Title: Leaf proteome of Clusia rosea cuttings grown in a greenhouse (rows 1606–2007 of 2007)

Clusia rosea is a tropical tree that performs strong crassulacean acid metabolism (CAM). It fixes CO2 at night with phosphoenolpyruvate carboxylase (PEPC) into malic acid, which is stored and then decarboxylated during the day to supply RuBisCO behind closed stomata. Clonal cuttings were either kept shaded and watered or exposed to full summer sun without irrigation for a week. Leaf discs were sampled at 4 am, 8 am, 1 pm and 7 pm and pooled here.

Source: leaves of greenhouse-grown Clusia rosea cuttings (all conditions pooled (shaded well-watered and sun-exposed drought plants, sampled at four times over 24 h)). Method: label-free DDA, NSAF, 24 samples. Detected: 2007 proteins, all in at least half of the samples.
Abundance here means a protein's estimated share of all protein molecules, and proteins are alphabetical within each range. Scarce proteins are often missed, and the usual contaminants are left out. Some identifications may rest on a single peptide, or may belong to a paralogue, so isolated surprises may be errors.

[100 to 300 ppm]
id	description
Cro0.g103417.t1	26S proteasome regulatory subunit RPN13
Cro0.g105334.t1	Alpha-glucan phosphorylase, H isozyme
Cro0.g10986.t1	Peptidyl-prolyl cis-trans isomerase FKBP18, chloroplastic
Cro0.g110654.t1	Protein SRC2
Cro0.g113479.t1	Probable xyloglucan endotransglucosylase/hydrolase protein 23
Cro0.g114412.t1	NADH dehydrogenase [ubiquinone] iron-sulfur protein 1, mitochondrial
Cro0.g115849.t1	Coproporphyrinogen-III oxidase 1, chloroplastic
Cro0.g117458.t1	Thioredoxin reductase 2
Cro0.g121929.t1	Uncharacterized protein At3g52155, chloroplastic
Cro0.g127458.t1	Pectinesterase/pectinesterase inhibitor
Cro0.g14520.t1	Polyadenylate-binding protein 8
Cro0.g16946.t1	Dolichyl-diphosphooligosaccharide--protein glycosyltransferase subunit 2
Cro0.g24217.t1	Nudix hydrolase 26, chloroplastic
Cro0.g31754.t1	hypothetical protein
Cro0.g39493.t1	TOM1-like protein 1
Cro0.g44124.t1	PITH domain-containing protein At3g04780
Cro0.g47676.t1	Reticulon-like protein B5
Cro0.g53013.t1	IAA-amino acid hydrolase ILR1-like 3
Cro0.g53522.t1	Sucrose-phosphatase 2
Cro0.g63049.t1	Probable alpha-mannosidase At5g13980
Cro0.g63714.t1	Bifunctional monothiol glutaredoxin-S16, chloroplastic
Cro0.g67646.t1	Cysteine desulfurase, mitochondrial
Cro0.g70803.t1	Pyrophosphate--fructose 6-phosphate 1-phosphotransferase subunit beta
Cro0.g79347.t1	Plastidal glycolate/glycerate translocator 1, chloroplastic
Cro0.g83210.t2	Ubiquitin receptor RAD23c
Cro0.g8636.t1	Coatomer subunit gamma
Cro0.g90099.t1	Peroxisomal and mitochondrial division factor 1
Cro0.g92808.t1	Acetylglutamate kinase, chloroplastic
Cro0.g9776.t1	NADPH-dependent aldehyde reductase-like protein, chloroplastic

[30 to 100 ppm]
gene or accession	protein
Cro0.g100628.t1	Dihydrolipoyllysine-residue acetyltransferase component 1 of pyruvate dehydrogenase complex, mitochondrial
Cro0.g100867.t1	Glucose-6-phosphate 1-dehydrogenase 6, cytoplasmic
Cro0.g100881.t1	Serine/threonine receptor-like kinase NFP
Cro0.g100983.t1	Aldehyde dehydrogenase family 3 member I1, chloroplastic
Cro0.g101351.t1	Serine carboxypeptidase-like 45
Cro0.g101419.t1	Clathrin heavy chain 1
Cro0.g101553.t1	ATP sulfurylase 2
Cro0.g101788.t1	Asparagine--tRNA ligase, cytoplasmic 1
Cro0.g101792.t1	Vacuolar protein sorting-associated protein 32 homolog 2
Cro0.g101960.t1	Phloretin 4'-O-glucosyltransferase
Cro0.g102064.t1	23.6 kDa heat shock protein, mitochondrial
Cro0.g102525.t1	Glucan endo-1,3-beta-glucosidase
Cro0.g103065.t1	Subtilisin-like protease SBT1.4
Cro0.g103381.t1	Heat shock 70 kDa protein 15
Cro0.g103418.t1	Probable protein phosphatase 2C 9
Cro0.g103583.t1	Uncharacterized protein At4g06744
Cro0.g103938.t1	Caffeic acid 3-O-methyltransferase
Cro0.g103964.t1	Probable carboxylesterase 7
Cro0.g104132.t1	Photosynthetic NDH subunit of subcomplex B 2, chloroplastic
Cro0.g104191.t1	Importin subunit alpha-1
Cro0.g104241.t1	Probable CoA ligase CCL7
Cro0.g104375.t1	hypothetical protein
Cro0.g104654.t1	Probable alpha-mannosidase At5g13980
Cro0.g104928.t1	Coatomer subunit delta
Cro0.g105087.t1	Bifunctional 3-dehydroquinate dehydratase/shikimate dehydrogenase, chloroplastic
Cro0.g105309.t1	Putative glucose-6-phosphate 1-epimerase
Cro0.g105731.t1	Protein translocase subunit SECA1, chloroplastic
Cro0.g105733.t1	Probable polygalacturonase
Cro0.g105762.t1	Glutathione synthetase, chloroplastic
Cro0.g106245.t1	DnaJ protein ERDJ3B
Cro0.g106384.t1	NAD-dependent malic enzyme 59 kDa isoform, mitochondrial
Cro0.g106428.t1	4-hydroxy-tetrahydrodipicolinate synthase 2, chloroplastic
Cro0.g107174.t1	Asparagine--tRNA ligase, cytoplasmic 1
Cro0.g10725.t1	Ubiquitin-activating enzyme E1 2
Cro0.g107372.t1	Synaptotagmin-2
Cro0.g107618.t1	Dynamin-related protein 3A
Cro0.g107724.t1	2-dehydro-3-deoxyphosphooctonate aldolase 1
Cro0.g10775.t1	Probable pectinesterase/pectinesterase inhibitor 41
Cro0.g10833.t1	Nucleosome assembly protein 1
Cro0.g108473.t1	hypothetical protein
Cro0.g108517.t1	Dihydrolipoyllysine-residue acetyltransferase component 1 of pyruvate dehydrogenase complex, mitochondrial
Cro0.g109005.t1	Carbamoyl-phosphate synthase small chain, chloroplastic
Cro0.g109133.t1	Ferritin-3, chloroplastic
Cro0.g109144.t1	hypothetical protein
Cro0.g109209.t1	Beta-glucosidase 11
Cro0.g109451.t1	Putative MO25-like protein At5g47540
Cro0.g10957.t1	T-complex protein 1 subunit beta
Cro0.g109635.t1	hypothetical protein
Cro0.g110405.t1	hypothetical protein
Cro0.g110783.t1	Uncharacterized aarF domain-containing protein kinase At1g71810, chloroplastic
Cro0.g110926.t1	Premnaspirodiene oxygenase
Cro0.g111104.t1	Sucrose-phosphatase 1
Cro0.g111254.t1	Nuclear transport factor 2
Cro0.g111367.t1	hypothetical protein
Cro0.g111623.t1	Methylcrotonoyl-CoA carboxylase beta chain, mitochondrial
Cro0.g112030.t1	hypothetical protein
Cro0.g112094.t1	Pyrophosphate-energized vacuolar membrane proton pump
Cro0.g112338.t1	Photosynthetic NDH subunit of subcomplex B 1, chloroplastic
Cro0.g112575.t1	Protein disulfide isomerase pTAC5, chloroplastic
Cro0.g112576.t1	Glutathione reductase, cytosolic
Cro0.g112731.t1	Long chain acyl-CoA synthetase 1
Cro0.g112770.t1	Electron transfer flavoprotein subunit alpha, mitochondrial
Cro0.g112820.t1	Enoyl-[acyl-carrier-protein] reductase, mitochondrial
Cro0.g112938.t1	Vacuolar protein sorting-associated protein 26B
Cro0.g113064.t1	Uncharacterized aarF domain-containing protein kinase At5g05200, chloroplastic
Cro0.g113117.t1	Peptide chain release factor PrfB1, chloroplastic
Cro0.g113304.t1	Inorganic phosphate transporter 2-1, chloroplastic
Cro0.g113767.t1	Photosystem II stability/assembly factor HCF136, chloroplastic
Cro0.g113839.t1	ADP-ribosylation factor-like protein 8b
Cro0.g113931.t1	Tyrosine--tRNA ligase 1, cytoplasmic
Cro0.g114468.t1	2-hydroxyacyl-CoA lyase
Cro0.g11457.t1	Probable aminotransferase TAT2
Cro0.g115020.t1	Mitochondrial outer membrane import complex protein METAXIN
Cro0.g115643.t1	Glucan endo-1,3-beta-glucosidase
Cro0.g11573.t1	Ras-related protein RABF1
Cro0.g116232.t1	Metalloendoproteinase 2-MMP
Cro0.g116413.t1	Translocase of chloroplast 159, chloroplastic
Cro0.g11672.t1	hypothetical protein
Cro0.g117155.t1	Coatomer subunit delta
Cro0.g117330.t1	Allene oxide synthase 1, chloroplastic
Cro0.g117411.t1	Inner membrane protein PPF-1, chloroplastic
Cro0.g117514.t1	Probable E3 ubiquitin-protein ligase WAVH2
Cro0.g117580.t1	Glucan endo-1,3-beta-glucosidase 8
Cro0.g117686.t1	Protein transport protein SEC13 homolog B
Cro0.g118021.t1	Serine/threonine-protein kinase SAPK3
Cro0.g118147.t1	Uncharacterized protein At4g13200, chloroplastic
Cro0.g118544.t1	RNA-binding KH domain-containing protein PEPPER
Cro0.g118636.t1	Probable inactive purple acid phosphatase 1
Cro0.g118891.t1	Stromal cell-derived factor 2-like protein
Cro0.g119224.t1	Tryptophan--tRNA ligase, cytoplasmic
Cro0.g119454.t1	Probable UDP-arabinopyranose mutase 1
Cro0.g119707.t1	Mitochondrial carnitine/acylcarnitine carrier-like protein
Cro0.g119921.t1	T-complex protein 1 subunit gamma
Cro0.g119954.t1	Beta-hexosaminidase 2
Cro0.g120339.t1	Probable LRR receptor-like serine/threonine-protein kinase At1g06840
Cro0.g120583.t1	hypothetical protein
Cro0.g12096.t1	NADH dehydrogenase [ubiquinone] flavoprotein 1, mitochondrial
Cro0.g121035.t1	4-hydroxy-3-methylbut-2-en-1-yl diphosphate synthase (ferredoxin), chloroplastic
Cro0.g121265.t1	Cytochrome P450 97B2, chloroplastic
Cro0.g1221.t1	Cyclase-associated protein 1
Cro0.g122110.t1	Preprotein translocase subunit SCY1, chloroplastic
Cro0.g122319.t1	Granule-bound starch synthase 1, chloroplastic/amyloplastic
Cro0.g122468.t1	Ankyrin repeat domain-containing protein 2B
Cro0.g122902.t1	Probable protein phosphatase 2C 42
Cro0.g123228.t1	Probable serine protease EDA2
Cro0.g123424.t1	Probable protein phosphatase 2C 59
Cro0.g123673.t1	Protein TIC 56, chloroplastic
Cro0.g124466.t1	Subtilisin-like protease SBT1.4
Cro0.g125610.t1	60S ribosomal protein L3
Cro0.g125808.t1	T-complex protein 1 subunit gamma
Cro0.g126013.t1	Biotin carboxylase 1, chloroplastic
Cro0.g126731.t1	Long chain acyl-CoA synthetase 4
Cro0.g126791.t1	Dolichyl-diphosphooligosaccharide--protein glycosyltransferase subunit 1A
Cro0.g127068.t1	hypothetical protein
Cro0.g127465.t1	Pectinesterase/pectinesterase inhibitor
Cro0.g13282.t1	Ribonuclease TUDOR 1
Cro0.g13539.t1	Outer envelope protein 80, chloroplastic
Cro0.g13580.t1	Threonine synthase 1, chloroplastic
Cro0.g13581.t1	WD repeat-containing protein VIP3
Cro0.g13768.t1	hypothetical protein
Cro0.g14.t1	26S proteasome non-ATPase regulatory subunit 1 homolog A
Cro0.g14101.t1	Sodium/calcium exchanger NCL
Cro0.g14650.t1	Coatomer subunit gamma
Cro0.g14934.t1	Dihydroorotate dehydrogenase (quinone), mitochondrial
Cro0.g15780.t1	Magnesium protoporphyrin IX methyltransferase, chloroplastic
Cro0.g1586.t1	Cysteine desulfurase 1, chloroplastic
Cro0.g16028.t1	Calreticulin-3
Cro0.g16166.t1	Aminopeptidase P1
Cro0.g16243.t1	Heterogeneous nuclear ribonucleoprotein 1
Cro0.g16534.t1	Aspartyl protease AED3
Cro0.g16550.t1	Argininosuccinate lyase, chloroplastic
Cro0.g16840.t1	TPR repeat-containing thioredoxin TDX
Cro0.g1688.t1	CBBY-like protein
Cro0.g17140.t1	Glutamyl-tRNA(Gln) amidotransferase subunit B, chloroplastic/mitochondrial
Cro0.g17375.t1	NPL4-like protein 1
Cro0.g17560.t1	TOM1-like protein 3
Cro0.g1789.t1	RAN GTPase-activating protein 1
Cro0.g18234.t1	Pyruvate, phosphate dikinase, chloroplastic
Cro0.g184.t1	Aspartic proteinase A1
Cro0.g18411.t1	Thioredoxin-like protein HCF164, chloroplastic
Cro0.g19015.t1	PP2A regulatory subunit TAP46
Cro0.g19292.t1	L-galactono-1,4-lactone dehydrogenase, mitochondrial
Cro0.g19774.t1	Polypyrimidine tract-binding protein homolog 3
Cro0.g19792.t1	Ferredoxin-dependent glutamate synthase
Cro0.g19948.t1	Protein transport protein SEC31 homolog B
Cro0.g20383.t1	Dolichyl-diphosphooligosaccharide--protein glycosyltransferase subunit 2
Cro0.g20631.t1	Acetyl-CoA acetyltransferase, cytosolic 1
Cro0.g20916.t1	Proline--tRNA ligase, cytoplasmic
Cro0.g20934.t1	Mitogen-activated protein kinase 4
Cro0.g21417.t2	Granule-bound starch synthase 1, chloroplastic/amyloplastic
Cro0.g21724.t1	hypothetical protein
Cro0.g21731.t1	hypothetical protein
Cro0.g22850.t1	Protein AUXIN RESPONSE 4
Cro0.g23606.t1	Pto-interacting protein 1
Cro0.g23659.t1	Protein DNA-DAMAGE INDUCIBLE 1
Cro0.g23693.t1	Nucleobase-ascorbate transporter 6
Cro0.g24052.t1	Beta-galactosidase 8
Cro0.g25098.t1	Geranylgeranyl diphosphate reductase, chloroplastic
Cro0.g2579.t1	hypothetical protein
Cro0.g25999.t1	Probable glutamyl endopeptidase, chloroplastic
Cro0.g26450.t1	Alanine--glyoxylate aminotransferase 2 homolog 1, mitochondrial
Cro0.g26676.t1	Aspartate aminotransferase
Cro0.g26891.t1	Pectin acetylesterase 11
Cro0.g271.t1	Patatin-like protein 2
Cro0.g27419.t1	Pleiotropic drug resistance protein 1
Cro0.g28119.t1	Synaptotagmin-2
Cro0.g28858.t1	Chitin elicitor receptor kinase 1
Cro0.g28943.t1	50S ribosomal protein L18, chloroplastic
Cro0.g29005.t1	Transaldolase
Cro0.g29639.t1	Probable zinc metalloprotease EGY1, chloroplastic
Cro0.g30389.t1	Calcium-dependent lipid-binding protein
Cro0.g30420.t1	3-phosphoshikimate 1-carboxyvinyltransferase, chloroplastic
Cro0.g31034.t1	Caffeic acid 3-O-methyltransferase
Cro0.g31167.t1	Calmodulin-binding protein 60 B
Cro0.g31478.t1	Succinate dehydrogenase [ubiquinone] iron-sulfur subunit 2, mitochondrial
Cro0.g31493.t1	Proteasome subunit alpha type-4
Cro0.g31502.t1	30S ribosomal protein S21, chloroplastic
Cro0.g31743.t1	Pentatricopeptide repeat-containing protein At1g26460, mitochondrial
Cro0.g31746.t1	Probable inactive purple acid phosphatase 1
Cro0.g31798.t1	Protein TIC 55, chloroplastic
Cro0.g31875.t1	Monosaccharide-sensing protein 2
Cro0.g31988.t1	Nuclear transport factor 2
Cro0.g33684.t1	Reactive Intermediate Deaminase A, chloroplastic
Cro0.g34629.t1	mRNA-decapping enzyme-like protein
Cro0.g35108.t1	Probable sucrose-phosphate synthase 1
Cro0.g35426.t1	Carboxyl-terminal-processing peptidase 2, chloroplastic
Cro0.g35639.t1	E3 ubiquitin-protein ligase WAV3
Cro0.g35749.t1	Thioredoxin X, chloroplastic
Cro0.g35848.t1	26S proteasome regulatory subunit 7
Cro0.g35996.t1	Serine protease SPPA, chloroplastic
Cro0.g36181.t1	Oxysterol-binding protein-related protein 3A
Cro0.g37635.t1	Polygalacturonase QRT3
Cro0.g37683.t1	L-3-cyanoalanine synthase 1, mitochondrial
Cro0.g38112.t1	hypothetical protein
Cro0.g38717.t1	hypothetical protein
Cro0.g38732.t1	Cytochrome P450 71AP13
Cro0.g39527.t1	Ferrochelatase-2, chloroplastic
Cro0.g39587.t1	Aconitate hydratase 1
Cro0.g398.t1	Hydroquinone glucosyltransferase
Cro0.g40036.t1	Methionine--tRNA ligase, cytoplasmic
Cro0.g40745.t1	Branched-chain-amino-acid aminotransferase-like protein 2
Cro0.g40858.t1	Adenylosuccinate synthetase 2, chloroplastic
Cro0.g42209.t1	Alpha-glucosidase
Cro0.g42490.t1	NifU-like protein 4, mitochondrial
Cro0.g42594.t1	Magnesium-chelatase subunit ChlI, chloroplastic
Cro0.g42698.t1	Peroxisomal and mitochondrial division factor 1
Cro0.g42722.t1	Protein ACTIVITY OF BC1 COMPLEX KINASE 1, chloroplastic
Cro0.g42965.t1	Protochlorophyllide reductase, chloroplastic
Cro0.g44356.t1	Serine carboxypeptidase 1
Cro0.g44549.t1	Diacylglycerol kinase 5
Cro0.g44822.t1	2-isopropylmalate synthase 2, chloroplastic
Cro0.g45616.t1	Histidinol dehydrogenase, chloroplastic
Cro0.g46035.t1	Dynamin-related protein 5A
Cro0.g46564.t1	Probable linoleate 9S-lipoxygenase 5
Cro0.g46611.t1	Ricin
Cro0.g47162.t1	Tetraspanin-3
Cro0.g47405.t1	hypothetical protein
Cro0.g4744.t1	T-complex protein 1 subunit theta
Cro0.g47572.t1	Chaperonin CPN60-like 2, mitochondrial
Cro0.g47585.t1	Aminopeptidase M1
Cro0.g48023.t1	Diaminopimelate epimerase, chloroplastic
Cro0.g4803.t1	Probable glutamate carboxypeptidase LAMP1
Cro0.g48249.t1	hypothetical protein
Cro0.g48282.t1	Sulfite oxidase
Cro0.g48450.t1	Putative syntaxin-131
Cro0.g48806.t1	Alpha-glucosidase
Cro0.g49021.t1	ABC transporter D family member 2, chloroplastic
Cro0.g49089.t1	Protein EXPORTIN 1A
Cro0.g49263.t1	Aspartic proteinase A1
Cro0.g49441.t1	Protein DJ-1 homolog D
Cro0.g49586.t1	CSC1-like protein ERD4
Cro0.g49905.t1	Protein TIC 62, chloroplastic
Cro0.g50520.t1	Protein MAINTENANCE OF PSII UNDER HIGH LIGHT 1
Cro0.g50523.t1	ABC transporter E family member 2
Cro0.g50560.t1	L-galactose dehydrogenase
Cro0.g50837.t1	Serine carboxypeptidase-like 45
Cro0.g50950.t1	hypothetical protein
Cro0.g51692.t1	Obg-like ATPase 1
Cro0.g51992.t1	Acetolactate synthase small subunit 1, chloroplastic
Cro0.g52574.t1	Aspartate--tRNA ligase 2, cytoplasmic
Cro0.g52584.t1	Isovalerate--CoA ligase AAE2
Cro0.g52946.t1	Enoyl-[acyl-carrier-protein] reductase, mitochondrial
Cro0.g54641.t1	Lipoamide acyltransferase component of branched-chain alpha-keto acid dehydrogenase complex, mitochondrial
Cro0.g54731.t1	Sodium/calcium exchanger NCL
Cro0.g54794.t1	hypothetical protein
Cro0.g54914.t1	Phosphatidylserine decarboxylase proenzyme 2
Cro0.g55067.t1	ABC transporter B family member 11
Cro0.g55166.t1	Tyrosine--tRNA ligase, chloroplastic/mitochondrial
Cro0.g55548.t1	hypothetical protein
Cro0.g55973.t1	Metalloendoproteinase 2-MMP
Cro0.g560.t1	Alcohol dehydrogenase 1
Cro0.g56133.t1	Putative laccase-9
Cro0.g57199.t1	Aromatic aminotransferase ISS1
Cro0.g57389.t1	Clathrin heavy chain 1
Cro0.g58036.t1	Probable carboxylesterase Os04g0669500
Cro0.g58097.t1	Glutamate--cysteine ligase, chloroplastic
Cro0.g58156.t1	Alpha-galactosidase
Cro0.g58383.t1	hypothetical protein
Cro0.g58961.t1	Multiple organellar RNA editing factor 8, chloroplastic/mitochondrial
Cro0.g5929.t1	Amidophosphoribosyltransferase 2, chloroplastic
Cro0.g60103.t1	Beta-xylosidase/alpha-L-arabinofuranosidase 2
Cro0.g60682.t1	Senescence-specific cysteine protease SAG39
Cro0.g62793.t1	Calreticulin-3
Cro0.g63926.t1	Protein TIC 62, chloroplastic
Cro0.g64311.t1	UDP-glucuronic acid decarboxylase 5
Cro0.g65006.t1	Probable CoA ligase CCL5
Cro0.g65007.t1	Probable CoA ligase CCL5
Cro0.g65009.t1	L-ascorbate oxidase homolog
Cro0.g65558.t1	Nuclear transport factor 2
Cro0.g65714.t1	Leucine-rich repeat extensin-like protein 2
Cro0.g65997.t1	Probable CoA ligase CCL7
Cro0.g66184.t2	Pleiotropic drug resistance protein 1
Cro0.g66962.t1	HMG-Y-related protein A
Cro0.g68013.t1	Heat shock 70 kDa protein 15
Cro0.g68014.t1	Heat shock 70 kDa protein 15
Cro0.g68470.t1	Serine carboxypeptidase-like 27
Cro0.g6975.t1	Rubisco accumulation factor 1.2, chloroplastic
Cro0.g7021.t1	Anthranilate phosphoribosyltransferase, chloroplastic
Cro0.g70532.t1	Betaine aldehyde dehydrogenase 1, chloroplastic
Cro0.g70667.t1	Heat shock 70 kDa protein 17
Cro0.g70842.t1	50S ribosomal protein L11, chloroplastic
Cro0.g7119.t1	L-ascorbate peroxidase 3
Cro0.g7257.t1	Citrate synthase, glyoxysomal
Cro0.g7261.t1	Putative UDP-rhamnose:rhamnosyltransferase 1
Cro0.g72739.t1	Cytochrome P450 82A3
Cro0.g72835.t1	Caffeic acid 3-O-methyltransferase
Cro0.g730.t1	Importin subunit beta-1
Cro0.g73025.t1	1,4-alpha-glucan-branching enzyme 1, chloroplastic/amyloplastic
Cro0.g7379.t1	Heat shock 70 kDa protein 14
Cro0.g73851.t1	Acyl-coenzyme A thioesterase 4, mitochondrial
Cro0.g73852.t1	Acetolactate synthase small subunit 2, chloroplastic
Cro0.g74623.t1	Hypersensitive-induced response protein 4
Cro0.g74915.t1	D-3-phosphoglycerate dehydrogenase 1, chloroplastic
Cro0.g75176.t1	ATP-dependent zinc metalloprotease FTSH 6, chloroplastic
Cro0.g75501.t1	L-ascorbate peroxidase 3
Cro0.g75521.t1	Translocon-associated protein subunit alpha
Cro0.g76171.t1	Probable sucrose-phosphate synthase 1
Cro0.g76186.t1	Putative clathrin assembly protein At2g25430
Cro0.g77038.t1	Membrane metalloprotease ARASP, chloroplastic
Cro0.g77550.t1	Primary amine oxidase
Cro0.g78138.t1	Laccase-14
Cro0.g7838.t1	UDP-glycosyltransferase 71K2
Cro0.g78781.t1	Protein SUPPRESSOR OF K(+) TRANSPORT GROWTH DEFECT 1
Cro0.g79657.t1	Vacuolar protein sorting-associated protein 20 homolog 1
Cro0.g79697.t1	Dicarboxylate transporter 1, chloroplastic
Cro0.g80159.t1	Beta-glucosidase 18
Cro0.g80628.t1	Cinnamoyl-CoA reductase 1
Cro0.g81133.t1	Pyridoxine/pyridoxamine 5'-phosphate oxidase 1, chloroplastic
Cro0.g81671.t1	Ultraviolet-B receptor UVR8
Cro0.g81901.t1	Polyadenylate-binding protein 2
Cro0.g82112.t1	Dihydrolipoyllysine-residue acetyltransferase component 5 of pyruvate dehydrogenase complex, chloroplastic
Cro0.g82832.t1	hypothetical protein
Cro0.g82874.t2	ABC transporter G family member 32
Cro0.g83156.t1	Acetylornithine deacetylase
Cro0.g83160.t1	Protein ABCI7, chloroplastic
Cro0.g83360.t1	AP-4 complex subunit mu
Cro0.g83641.t2	hypothetical protein
Cro0.g83848.t1	Eukaryotic translation initiation factor 3 subunit D
Cro0.g84058.t1	E3 ubiquitin-protein ligase WAV3
Cro0.g84248.t2	Putative laccase-5
Cro0.g84394.t1	Elongation factor 1-alpha
Cro0.g84660.t1	Aldehyde dehydrogenase family 3 member I1, chloroplastic
Cro0.g84728.t2	Homeobox protein knotted-1-like 3
Cro0.g84858.t1	Porphobilinogen deaminase, chloroplastic
Cro0.g85149.t1	Probable glutamate carboxypeptidase LAMP1
Cro0.g85350.t1	Tryptophan--tRNA ligase, cytoplasmic
Cro0.g85823.t1	Eukaryotic translation initiation factor 3 subunit F
Cro0.g86188.t1	15-cis-zeta-carotene isomerase, chloroplastic
Cro0.g87315.t1	Probable pectinesterase/pectinesterase inhibitor 41
Cro0.g88263.t1	Probable aspartyl aminopeptidase
Cro0.g88804.t1	Dihydrolipoyl dehydrogenase 1, chloroplastic
Cro0.g88837.t1	hypothetical protein
Cro0.g88857.t1	Linoleate 13S-lipoxygenase 2-1, chloroplastic
Cro0.g89172.t1	Methyl-CpG-binding domain-containing protein 10
Cro0.g89336.t1	Protein BTR1
Cro0.g90590.t1	Uncharacterized protein At4g13200, chloroplastic
Cro0.g91308.t1	Proteasome subunit beta type-7-A
Cro0.g91531.t1	Aspartate--tRNA ligase 2, cytoplasmic
Cro0.g91983.t1	Phospholipase A1-IIdelta
Cro0.g92560.t1	Betaine aldehyde dehydrogenase 1, chloroplastic
Cro0.g92746.t1	Peptidyl-prolyl cis-trans isomerase CYP19-3
Cro0.g93799.t1	Calcium-dependent lipid-binding protein
Cro0.g93958.t1	RuvB-like protein 1
Cro0.g94080.t1	Phenylacetaldehyde reductase
Cro0.g94533.t1	Clavaminate synthase-like protein At3g21360
Cro0.g94589.t1	HMG-Y-related protein A
Cro0.g94909.t1	Calnexin homolog
Cro0.g95363.t1	Chalcone--flavanone isomerase
Cro0.g95460.t1	CBS domain-containing protein CBSCBSPB4
Cro0.g95632.t1	60S ribosomal protein L7a-2
Cro0.g9654.t1	Phosphoenolpyruvate carboxylase 4
Cro0.g96778.t1	ATP-dependent Clp protease proteolytic subunit-related protein 2, chloroplastic
Cro0.g97583.t1	hypothetical protein
Cro0.g9761.t1	Ricin B-like lectin EULS3
Cro0.g97944.t1	Adenosylhomocysteinase
Cro0.g99582.t1	Arginine biosynthesis bifunctional protein ArgJ, chloroplastic

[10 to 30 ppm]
id	name
Cro0.g101525.t1	Subtilisin-like protease SBT3
Cro0.g109835.t1	Alpha-mannosidase At3g26720
Cro0.g117895.t1	Imidazole glycerol phosphate synthase hisHF, chloroplastic
Cro0.g118523.t1	Probable LRR receptor-like serine/threonine-protein kinase At1g56130
Cro0.g119483.t1	Polyprotein of EF-Ts, chloroplastic
Cro0.g124548.t1	hypothetical protein
Cro0.g12647.t1	ABC transporter B family member 25, mitochondrial
Cro0.g25987.t1	hypothetical protein
Cro0.g2972.t1	Importin subunit beta-1
Cro0.g3450.t1	V-type proton ATPase subunit a3
Cro0.g34855.t1	ABC transporter G family member 39
Cro0.g39087.t1	MA3 DOMAIN-CONTAINING TRANSLATION REGULATORY FACTOR 1
Cro0.g66310.t1	Protein SUPPRESSOR OF QUENCHING 1, chloroplastic
Cro0.g84544.t1	Importin subunit beta-1
Cro0.g84551.t1	Soluble starch synthase 1, chloroplastic/amyloplastic
Cro0.g93836.t1	FT-interacting protein 3
Cro0.g97480.t1	Dynamin-2A